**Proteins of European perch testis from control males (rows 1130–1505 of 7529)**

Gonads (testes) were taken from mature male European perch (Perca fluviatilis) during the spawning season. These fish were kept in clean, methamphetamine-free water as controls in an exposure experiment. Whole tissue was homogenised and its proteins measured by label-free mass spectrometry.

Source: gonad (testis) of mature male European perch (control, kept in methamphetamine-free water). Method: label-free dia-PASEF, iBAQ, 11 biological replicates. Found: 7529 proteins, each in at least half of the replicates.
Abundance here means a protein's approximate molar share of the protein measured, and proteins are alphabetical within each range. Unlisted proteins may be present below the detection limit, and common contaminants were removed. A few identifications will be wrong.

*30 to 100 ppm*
- A0A484BYD7 Succinate--CoA ligase
- A0A484BYS8 Tubulin alpha chain
- A0A484BZC8 RNA helicase
- A0A484BZI6 Caldesmon
- A0A484C294 LIM zinc-binding domain-containing protein
- A0A484C2W9 Sulfotransferase
- A0A484C3Z6 TOG domain-containing protein
- A0A484C463 Proteasome subunit alpha type
- A0A484C4K7 Isovaleryl-CoA dehydrogenase, mitochondrial
- A0A484C5C2 Isoamyl acetate-hydrolyzing esterase 1 homolog
- A0A484C6K6 Palmitoyl-protein thioesterase ABHD10, mitochondrial
- A0A484C7I1 RRM domain-containing protein
- A0A484C9L9 trans-L-3-hydroxyproline dehydratase
- A0A484C9W0 Basal body-orientation factor 1
- A0A484CA32 ATPase inhibitor, mitochondrial
- A0A484CAQ3 PDZ and LIM domain protein 1
- A0A484CF61 Gelsolin-like domain-containing protein
- A0A484CFF3 Casein kinase substrate phosphoprotein PP28 domain-containing protein
- A0A484CFY6 Short-chain specific acyl-CoA dehydrogenase, mitochondrial
- A0A484CGZ5 Interferon-induced GTP-binding protein Mx
- A0A484CH90 Dynamin N-terminal domain-containing protein
- A0A484CI34 BZIP domain-containing protein
- A0A484CIZ1 Protein AMBP
- A0A484CJ27 Ig-like domain-containing protein
- A0A484CJK7 AP-1 complex subunit gamma
- A0A484CJW5 FCS-type domain-containing protein
- A0A484CKN0 Secretory carrier-associated membrane protein
- A0A484CL23 G-protein coupled receptors family 1 profile domain-containing protein
- A0A484CLG2 SMP-LTD domain-containing protein
- A0A484CLW6 IMS import disulfide relay-system CHCH-CHCH-like Cx9C domain-containing protein
- A0A484CN12 RNA helicase
- A0A484CNF5 Heart- and neural crest derivatives-expressed protein 1
- A0A484CNG0 Uncharacterized protein
- A0A484CNN0 Importin N-terminal domain-containing protein
- A0A484CNT0 NADH dehydrogenase [ubiquinone] 1 beta subcomplex subunit 9
- A0A484CQR4 Proteasome subunit beta
- A0A484CR91 Small monomeric GTPase
- A0A484CSV0 SH2 domain-containing protein
- A0A484CTD7 Protein FAM122A
- A0A484CTI4 Peroxisomal biogenesis factor 19
- A0A484CTJ2 long-chain-fatty-acid--CoA ligase
- A0A484CU72 Annexin
- A0A484CXV4 LIM zinc-binding domain-containing protein
- A0A484CZH8 Protein strawberry notch homolog 2
- A0A484CZI8 Hyaluronan/mRNA-binding protein domain-containing protein
- A0A484D070 Dynamin-like GTPase OPA1, mitochondrial
- A0A484D299 Dynamin-1-like protein
- A0A484D2K0 GDP-L-fucose synthase
- A0A484D4S0 Ubiquitin-conjugating enzyme E2 variant 1
- A0A484D5W1 Isocitrate dehydrogenase
- A0A484D668 60S ribosomal protein L10a
- A0A484D6V3 60S ribosomal protein L32
- A0A484D735 Sema domain-containing protein
- A0A484D780 RNA helicase
- A0A484D7E3 Homeobox domain-containing protein
- A0A484D809 Septin
- A0A484D8N3 Kelch domain-containing protein 8B
- A0A484DAV5 Fork-head domain-containing protein
- A0A484DAZ6 K Homology domain-containing protein
- A0A484DB51 methylated diphthine methylhydrolase
- A0A484DBP7 Heat shock cognate 70
- A0A484DCG5 26S proteasome non-ATPase regulatory subunit 9
- A0A484DCJ7 glutamine--fructose-6-phosphate transaminase (isomerizing)
- A0A484DCZ9 P2X purinoceptor
- A0A484DDI0 Uncharacterized protein
- A0A484DEB6 NADH dehydrogenase [ubiquinone] iron-sulfur protein 4, mitochondrial
- A0A484DFM4 Ketoreductase domain-containing protein
- A0A484DFT1 DUF3456 domain-containing protein
- A0A484DHQ4 Mitochondrial fission factor
- A0A484DIJ4 cysteine desulfurase
- A0A484DK51 2-hydroxyacyl-CoA lyase 2
- A0A484DKE4 PCI domain-containing protein
- A0A484DLK5 GTPase activating protein (SH3 domain) binding protein 2
- A0A484DN36 Deoxyuridine 5'-triphosphate nucleotidohydrolase
- A0A6A5DLW2 Protein disulfide-isomerase
- A0A6A5DN00 exodeoxyribonuclease III
- A0A6A5DPF1 protein disulfide-isomerase
- A0A6A5DPQ2 H15 domain-containing protein
- A0A6A5DPS3 Granulins domain-containing protein
- A0A6A5DQH0 Transcription factor A, mitochondrial
- A0A6A5DQN0 Large ribosomal subunit protein uL13
- A0A6A5DQQ0 Protein phosphatase 1A
- A0A6A5DQQ4 Cilia- and flagella-associated protein 99
- A0A6A5DTZ2 NADH dehydrogenase [ubiquinone] 1 alpha subcomplex subunit 8
- A0A6A5DU33 Uridine-cytidine kinase
- A0A6A5DUB4 ATP-sensitive inward rectifier potassium channel 8
- A0A6A5DUC3 Large ribosomal subunit protein eL28
- A0A6A5DV55 POM121 transmembrane nucleoporin
- A0A6A5DV76 Myosin VIIAb
- A0A6A5DV83 Endophilin-B1
- A0A6A5DVH5 Cystatin domain-containing protein
- A0A6A5DXR2 Integrin beta
- A0A6A5DYB5 Amine oxidase
- A0A6A5DYM8 Aspartyl aminopeptidase
- A0A6A5DYP4 C2 domain-containing protein
- A0A6A5DZH2 Adenylosuccinate synthetase
- A0A6A5DZH8 Splicing factor 3B subunit 5
- A0A6A5E010 Adenosine kinase
- A0A6A5E019 Asparagine synthetase [glutamine-hydrolyzing]
- A0A6A5E0K9 Growth hormone-inducible transmembrane protein
- A0A6A5E0P7 Gamma-glutamylaminecyclotransferase
- A0A6A5E0R3 Ubiquitin-fold modifier-conjugating enzyme 1
- A0A6A5E159 Uncharacterized protein
- A0A6A5E187 UBC core domain-containing protein
- A0A6A5E1S7 HTH La-type RNA-binding domain-containing protein
- A0A6A5E1Y1 MSP domain-containing protein
- A0A6A5E1Y3 Na(+)/H(+) exchange regulatory cofactor NHE-RF
- A0A6A5E2H8 NADH dehydrogenase [ubiquinone] 1 alpha subcomplex subunit 12
- A0A6A5E2K1 HotDog ACOT-type domain-containing protein
- A0A6A5E2N3 Cytochrome b5 heme-binding domain-containing protein
- A0A6A5E2S4 Inosine-5'-monophosphate dehydrogenase
- A0A6A5E3M9 Uncharacterized protein
- A0A6A5E429 Carbonic anhydrase
- A0A6A5E4E0 Protein MIX23
- A0A6A5E4T9 Uncharacterized protein
- A0A6A5E675 Leucine carboxyl methyltransferase 1
- A0A6A5E6D1 Synaptosomal-associated protein
- A0A6A5E6G8 RRM domain-containing protein
- A0A6A5E6X2 Vacuolar protein sorting-associated protein 29
- A0A6A5E705 Glyoxylate reductase/hydroxypyruvate reductase a
- A0A6A5E728 Glucagon / GIP / secretin / VIP family domain-containing protein
- A0A6A5E782 Coiled-coil domain-containing protein 28A
- A0A6A5E7R2 RNA helicase
- A0A6A5E7T7 Novel acetylcholine receptor chaperone
- A0A6A5E7V9 NADH dehydrogenase [ubiquinone] 1 alpha subcomplex subunit 1
- A0A6A5E896 Ras-related protein Rab-21
- A0A6A5E8U9 J domain-containing protein
- A0A6A5E984 Peptidyl-prolyl cis-trans isomerase
- A0A6A5EA02 Glycine N-methyltransferase
- A0A6A5EA96 Delta-1-pyrroline-5-carboxylate synthase
- A0A6A5EAA2 Nucleoplasmin core domain-containing protein
- A0A6A5EAB7 Tubulin beta chain
- A0A6A5EAV6 Vacuolar proton pump subunit B
- A0A6A5ECC0 Phosphoacetylglucosamine mutase
- A0A6A5ED34 Tudor domain-containing protein 1
- A0A6A5EDZ7 Fatty acid synthase
- A0A6A5EE01 rRNA 2'-O-methyltransferase fibrillarin
- A0A6A5EEA4 UDP-N-acetylhexosamine pyrophosphorylase-like protein 1
- A0A6A5EED3 acetyl-CoA C-acetyltransferase
- A0A6A5EEE9 L-xylulose reductase
- A0A6A5EEU6 Mitochondrial fission process protein 1
- A0A6A5EEV0 Small nuclear ribonucleoprotein Sm D3
- A0A6A5EF41 FAD synthase
- A0A6A5EG16 Serine/threonine-protein phosphatase
- A0A6A5EGC8 Beta-centractin
- A0A6A5EGD7 UDP-glucose 4-epimerase
- A0A6A5EGS0 AP complex subunit beta
- A0A6A5EH12 Serine/threonine-protein phosphatase
- A0A6A5EHH0 Torsin-1A
- A0A6A5EIR4 Sorting nexin
- A0A6A5EJ82 PX domain-containing protein
- A0A6A5EJA6 Voltage-dependent anion-selective channel protein 3
- A0A6A5EJC1 Argininosuccinate lyase
- A0A6A5EJR9 Cathepsin L
- A0A6A5EK95 Apoptosis-inducing factor 1, mitochondrial
- A0A6A5EKB8 LRAT domain-containing protein
- A0A6A5EKN8 Microtubule-associated protein RP/EB family member 1
- A0A6A5EKY5 Vacuolar protein sorting-associated protein 28 homolog
- A0A6A5ELH7 STI1 domain-containing protein
- A0A6A5ELK6 Eukaryotic translation initiation factor 2 subunit 1
- A0A6A5ELS1 Non-specific serine/threonine protein kinase
- A0A6A5EM72 Phosphoribosyl pyrophosphate synthase-associated protein 2
- A0A6A5EMF7 SH3 domain-containing protein
- A0A6A5EMX6 NADH dehydrogenase [ubiquinone] flavoprotein 2, mitochondrial
- A0A6A5EN06 Sjogren syndrome nuclear autoantigen 1
- A0A6A5EP02 Small ribosomal subunit protein uS12
- A0A6A5EPF5 EEF1A lysine methyltransferase 1
- A0A6A5EPI0 Sulfatase N-terminal domain-containing protein
- A0A6A5EQB8 Methylosome protein WDR77
- A0A6A5EQE6 G-protein coupled receptors family 1 profile domain-containing protein
- A0A6A5EQI0 Uncharacterized protein
- A0A6A5EQX7 Prostamide/prostaglandin F synthase
- A0A6A5EQX9 Biotinidase
- A0A6A5EQZ1 Prefoldin subunit 3
- A0A6A5ER70 Haloacid dehalogenase-like hydrolase domain-containing protein 3
- A0A6A5ERE3 Heterochromatin protein 1-binding protein 3
- A0A6A5ERR0 O(6)-methylguanine-induced apoptosis 2
- A0A6A5ES58 Proteasome subunit alpha type
- A0A6A5ES82 Mesencephalic astrocyte-derived neurotrophic factor
- A0A6A5ES85 U6 snRNA-associated Sm-like protein LSm3
- A0A6A5ET75 Calponin
- A0A6A5ETF0 BBSome complex member BBS4
- A0A6A5EU51 GRAM domain-containing protein
- A0A6A5EUC1 Methenyltetrahydrofolate synthase domain-containing protein
- A0A6A5EUD2 Deoxynucleoside kinase domain-containing protein
- A0A6A5EUW8 Aminoacyl tRNA synthase complex-interacting multifunctional protein 2
- A0A6A5EV64 Tubulin alpha chain
- A0A6A5EVC2 Arginine--tRNA ligase, cytoplasmic
- A0A6A5EWI4 Sterol carrier protein 2
- A0A6A5EWS0 Thioredoxin domain-containing protein 12
- A0A6A5EXP8 Adenylosuccinate lyase
- A0A6A5EXW8 Mitogen-activated protein kinase
- A0A6A5EY46 Nuclear pore complex protein Nup85
- A0A6A5EYH3 ADF-H domain-containing protein
- A0A6A5EZ60 Transmembrane protein 231
- A0A6A5EZA9 Long-chain-fatty-acid--CoA ligase
- A0A6A5EZI9 PARP catalytic domain-containing protein
- A0A6A5F039 Short chain dehydrogenase/reductase family 16C member 5
- A0A6A5F043 Uncharacterized protein
- A0A6A5F0U3 RRM domain-containing protein
- A0A6A5F2T9 Transcription factor BTF3
- A0A6A5F3A5 Uncharacterized protein
- A0A6A5F3C4 Ig-like domain-containing protein
- A0A6A5F410 V-SNARE coiled-coil homology domain-containing protein
- A0A6A5F428 UBX domain-containing protein
- A0A6A5F458 ATP synthase subunit
- A0A6A5F4E2 MD-2-related lipid-recognition domain-containing protein
- A0A6A5F4G9 Transforming growth factor-beta-induced protein ig-h3
- A0A6A5F506 Inosine triphosphate pyrophosphatase
- A0A6A5F512 Fucolectin tachylectin-4 pentraxin-1 domain-containing protein
- A0A6A5F5A4 non-specific serine/threonine protein kinase
- A0A6A5F5Q5 Coiled-coil domain-containing protein 77
- A0A6A5F5U6 Malectin domain-containing protein
- A0A6A5F7B8 Cytosolic fatty-acid binding proteins domain-containing protein
- A0A6A5F7I3 Peptidyl-prolyl cis-trans isomerase
- A0A6A5F7P6 F-actin-capping protein subunit alpha
- A0A6A5F7Y6 ADP-ribosylation factor-like 9
- A0A6A5F7Y9 Anamorsin
- A0A6A5F891 EF-hand domain-containing protein
- A0A6A5F8E6 Axonemal dynein light chain domain-containing protein 1
- A0A6A5F8G4 Large ribosomal subunit protein uL4 C-terminal domain-containing protein
- A0A6A5F8M7 Alpha-endosulfine
- A0A6A5F8U2 CUGBP Elav-like family member 2
- A0A6A5F974 Transmembrane protein 43
- A0A6A5F9B0 ACB domain-containing protein
- A0A6A5F9E1 Large ribosomal subunit protein uL18 C-terminal eukaryotes domain-containing protein
- A0A6A5F9I2 Calreticulin
- A0A6A5F9L3 Tr-type G domain-containing protein
- A0A6A5F9Z3 Dynamin-type G domain-containing protein
- A0A6A5FAG2 small monomeric GTPase
- A0A6A5FAY4 Bifunctional glutamate/proline--tRNA ligase
- A0A6A5FBN3 C-type lectin domain-containing protein
- A0A6A5FCV6 Serine hydroxymethyltransferase
- A0A6A5FFP8 2,4-dienoyl-CoA reductase [(3E)-enoyl-CoA-producing]
- A0A6A5FFW6 SH3 domain-containing protein
- A0A6A5FG22 UBC core domain-containing protein
- A0A6A5FG80 Autophagy-related protein 7
- A0A6A5FGL4 Cytochrome P450
- A0A6A5FGT6 Protein SEC13 homolog
- A0A6A5FHK7 Guanine nucleotide exchange factor MSS4
- A0A6A5FHP3 C2 domain-containing protein
- A0A6A5FHP8 Uncharacterized protein
- A0A6A5FI29 Apolipoprotein A-IV
- A0A6A5FI70 Integrin-linked protein kinase
- A0A6A5FIM7 Cathepsin B
- A0A6A5FIM8 SAP domain-containing protein
- A0A6A5FJJ7 Plakophilin 3b
- A0A6A5FJL5 Cytosol aminopeptidase domain-containing protein
- A0A6A5FJN2 MSP domain-containing protein
- A0A6A5FJR1 NAD(P)-binding domain-containing protein
- A0A6A5FK68 VOC domain-containing protein
- A0A6A5FKB5 Succinyl-CoA:3-ketoacid-coenzyme A transferase
- A0A6A5FKE0 Hydroxysteroid (17-beta) dehydrogenase 4
- A0A6A5FLB3 Metalloendopeptidase
- A0A6A5FLR2 40S ribosomal protein S26
- A0A6A5FLY8 Pyrroline-5-carboxylate reductase
- A0A6A5FM01 N-acyl-aliphatic-L-amino acid amidohydrolase
- A0A6A5FM95 isoleucine--tRNA ligase
- A0A6A5FMH4 Ubiquitin thioesterase OTU
- A0A6A5FMN4 PABS domain-containing protein
- A0A6A5FMV8 Nucleoporin Nup88
- A0A6A5FMW6 Abnormal spindle-like microcephaly-associated protein ASH domain-containing protein
- A0A6A5FNQ2 Succinate--CoA ligase
- A0A6A5FNX4 Septin-type G domain-containing protein
- A0A6A5FP30 Prefoldin subunit 5
- A0A6A5FQA2 Signal recognition particle receptor subunit beta
- A0A6A5FQD6 Isobutyryl-CoA dehydrogenase, mitochondrial
- A0A6A5FR02 OCIA domain-containing protein 1
- A0A6A5FRN4 F-box domain-containing protein
- A0A6A5FRP4 NADH dehydrogenase [ubiquinone] 1 beta subcomplex subunit 6
- A0A6A5FSE8 Anion-transporting ATPase-like domain-containing protein
- A0A6A5FSL6 Calcium-transporting ATPase
- EPR50_G00012130 SUN domain-containing protein
- EPR50_G00034540 IF rod domain-containing protein
- EPR50_G00038230 Ubiquitin-like domain-containing protein
- EPR50_G00049270 Cilia- and flagella-associated protein 157
- EPR50_G00056940 RRM domain-containing protein
- EPR50_G00059410 PTHB1 N-terminal domain-containing protein
- EPR50_G00086590 Twinfilin-1
- EPR50_G00088840 Annexin
- EPR50_G00094700 DUF4592 domain-containing protein
- EPR50_G00096300 Uncharacterized protein
- EPR50_G00113660 Uncharacterized protein
- EPR50_G00121070 Uncharacterized protein
- EPR50_G00124020 DUF4371 domain-containing protein
- EPR50_G00132160 Mammalian ependymin-related protein 1
- EPR50_G00132350 Uncharacterized protein
- EPR50_G00137730 Splicing factor, arginine/serine-rich 1
- EPR50_G00145110 Ig-like domain-containing protein
- EPR50_G00147910 Chromosomal protein D1-like
- EPR50_G00164010 ribonuclease H
- EPR50_G00166920 Carboxylic ester hydrolase
- EPR50_G00171340 Complement component C9
- EPR50_G00175920 Ig-like domain-containing protein
- EPR50_G00176930 Prosaposin
- EPR50_G00201070 Glycosyl hydrolase family 13 catalytic domain-containing protein
- EPR50_G00213130 Annexin
- EPR50_G00216340 Globin domain-containing protein
- EPR50_G00217380 COP9 signalosome complex subunit 3
- EPR50_G00227670 LIM zinc-binding domain-containing protein
- EPR50_G00232130 MyoD family inhibitor domain-containing protein
- EPR50_G00234630 High mobility group protein HMGI-C
- EPR50_G00244200 Uncharacterized protein
- EPR50_G00244850 Cyclin-dependent kinase 20
- PFLUV_G00002470 Nucleoporin Nup133/Nup155-like C-terminal domain-containing protein
- PFLUV_G00005050 Methyltransferase domain-containing protein
- PFLUV_G00006460 GP-PDE domain-containing protein
- PFLUV_G00007790 Ig-like domain-containing protein
- PFLUV_G00010410 tRNA-binding domain-containing protein
- PFLUV_G00018100 Mitochondrial import inner membrane translocase subunit
- PFLUV_G00018380 Alpha-2-macroglobulin-like
- PFLUV_G00019010 Uncharacterized protein
- PFLUV_G00030570 Fibronectin
- PFLUV_G00032750 Protein kinase domain-containing protein
- PFLUV_G00035450 Xaa-Pro dipeptidase
- PFLUV_G00038600 Calponin-homology (CH) domain-containing protein
- PFLUV_G00039670 N-acylethanolamine-hydrolyzing acid amidase
- PFLUV_G00043100 Extended synaptotagmin-like protein 1b
- PFLUV_G00043470 receptor protein serine/threonine kinase
- PFLUV_G00045470 SMB domain-containing protein
- PFLUV_G00050140 non-specific serine/threonine protein kinase
- PFLUV_G00051300 DDB1- and CUL4-associated factor 1
- PFLUV_G00054210 Basement membrane-specific heparan sulfate proteoglycan core protein
- PFLUV_G00054310 Sushi domain-containing protein
- PFLUV_G00054350 Uncharacterized protein
- PFLUV_G00054430 Uncharacterized protein
- PFLUV_G00057850 RNA-binding protein 10
- PFLUV_G00063010 C2H2-type domain-containing protein
- PFLUV_G00063330 N-acylglucosamine 2-epimerase
- PFLUV_G00066000 Uncharacterized protein
- PFLUV_G00070740 Calponin-homology (CH) domain-containing protein
- PFLUV_G00070910 Leucine-rich repeat-containing protein 43
- PFLUV_G00071450 HTH psq-type domain-containing protein
- PFLUV_G00071900 Complement component C7
- PFLUV_G00076610 Drebrin-like protein
- PFLUV_G00076650 Uncharacterized protein
- PFLUV_G00077220 Serpin domain-containing protein
- PFLUV_G00081070 Plectin-like
- PFLUV_G00088780 CARD domain-containing protein
- PFLUV_G00089970 Fucolectin tachylectin-4 pentraxin-1 domain-containing protein
- PFLUV_G00095590 exodeoxyribonuclease III
- PFLUV_G00100650 Uncharacterized protein
- PFLUV_G00103880 Nucleoporin 205
- PFLUV_G00110660 Calreticulin
- PFLUV_G00120620 Catenin alpha-1
- PFLUV_G00124240 Macro domain-containing protein
- PFLUV_G00124850 Small monomeric GTPase
- PFLUV_G00131570 Uncharacterized protein
- PFLUV_G00138550 Immunoglobulin subtype domain-containing protein
- PFLUV_G00138700 Nicastrin
- PFLUV_G00139180 Coiled-coil domain containing 18
- PFLUV_G00155950 Cytochrome b-c1 complex subunit 7
- PFLUV_G00159650 Ig-like domain-containing protein
- PFLUV_G00161060 Lipocalin/cytosolic fatty-acid binding domain-containing protein
- PFLUV_G00168700 Collagen IV NC1 domain-containing protein
- PFLUV_G00176570 IQ motif containing K
- PFLUV_G00176620 Dynamin N-terminal domain-containing protein
- PFLUV_G00176680 TOG domain-containing protein
- PFLUV_G00178510 KN motif and ankyrin repeat domain-containing protein 2
- PFLUV_G00183210 Peptidase S1 domain-containing protein
- PFLUV_G00186870 Lipoxygenase domain-containing protein
- PFLUV_G00192180 Fibronectin type-III domain-containing protein
- PFLUV_G00202540 Nuclear pore complex protein Nup214 phenylalanine-glycine (FG) domain-containing protein
- PFLUV_G00210690 Centrosomal protein of 128 kDa
- PFLUV_G00212530 Uncharacterized protein
- PFLUV_G00212790 Uncharacterized protein
- PFLUV_G00216190 Inactive hydroxysteroid dehydrogenase-like protein 1
- PFLUV_G00218930 CUL7/CUL9 N-terminal domain-containing protein
- PFLUV_G00219960 Uncharacterized protein
- PFLUV_G00224700 Translin-associated factor X-interacting protein 1 N-terminal domain-containing protein
- PFLUV_G00226860 Cadherin-1
- PFLUV_G00237180 DUF4605 domain-containing protein
- PFLUV_G00262820 Nucleoporin Nup37
- PFLUV_G00267950 KIND domain-containing protein
- PFLUV_G00273970 Sodium/potassium-transporting ATPase subunit alpha
- PFLUV_G00276820 Pseudouridine 5'-phosphatase